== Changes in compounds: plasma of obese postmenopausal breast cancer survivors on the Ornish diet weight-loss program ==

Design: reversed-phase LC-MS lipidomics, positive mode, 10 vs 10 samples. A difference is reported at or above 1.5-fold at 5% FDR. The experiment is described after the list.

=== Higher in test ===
• TG 57:4: 2.2-fold, 10/10 agree
• TG 59:3: 1.9-fold, 9/10 agree
• SM 36:0: 1.8-fold, 9/10 agree
• SM 43:2: 1.6-fold, 10/10 agree
• SM 36:2: 1.6-fold, 9/10 agree
• TG 59:4: 1.6-fold, 10/10 agree
• PC 38:4: 1.6-fold, 10/10 agree
• SM 44:2: 1.5-fold, 10/10 agree
• SM 42:0: 1.5-fold, 9/10 agree

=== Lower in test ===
• TG 40:1: 6.6-fold, 10/10 agree
• TG 42:1: 6-fold, 10/10 agree
• TG 42:2: 5.4-fold, 10/10 agree
• TG 44:1: 4.8-fold, 10/10 agree
• TG 42:0: 4.5-fold, 10/10 agree
• TG 44:2: 4.2-fold, 10/10 agree
• TG 46:1: 3.3-fold, 10/10 agree
• PC 28:1: 3.2-fold, 10/10 agree
• PC 28:0: 3.2-fold, 10/10 agree
• TG 46:2: 2.9-fold, 10/10 agree
• TG 46:3: 2.7-fold, 9/10 agree
• DG 30:0: 2.6-fold, 10/10 agree
• PC 30:2: 2.5-fold, 9/10 agree
• TG 48:1: 2.4-fold, 10/10 agree
• PC 29:0: 2.3-fold, 10/10 agree
• DG 38:1: 2-fold, 10/10 agree
• TG 58:1: 2-fold, 10/10 agree
• PC 33:3: 1.9-fold, 10/10 agree
• TG 56:1: 1.8-fold, 9/10 agree
• TG 49:1: 1.8-fold, 10/10 agree
• TG 54:9: 1.7-fold, 10/10 agree
• TG 53:0: 1.6-fold, 10/10 agree
• LPC 14:0: 1.6-fold, 10/10 agree
• TG 52:0: 1.6-fold, 10/10 agree
• PC 30:0: 1.6-fold, 9/10 agree
• PC 34:5: 1.6-fold, 10/10 agree
• PC 32:2: 1.5-fold, 9/10 agree
• TG 50:0: 1.5-fold, 10/10 agree

The two groups: 1 month vs baseline on the Ornish diet. Obese postmenopausal breast cancer survivors started a weight-loss program on the Ornish diet, which is very low in fat and rich in plant foods. Plasma lipids were measured by reversed-phase LC-MS in positive mode at enrolment and after one month on the diet.

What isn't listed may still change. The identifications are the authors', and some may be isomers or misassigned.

The largest falls are in short-chain triacylglycerols, TG 40:1 to TG 46:3, which drop about 2.7- to 6.6-fold, along with short-chain PC 28:0 and PC 28:1; these species likely carry short chains such as myristate and palmitate, typical of fat made by de novo lipogenesis. Rises are modest and include several sphingomyelins and the odd-chain TG 57:4.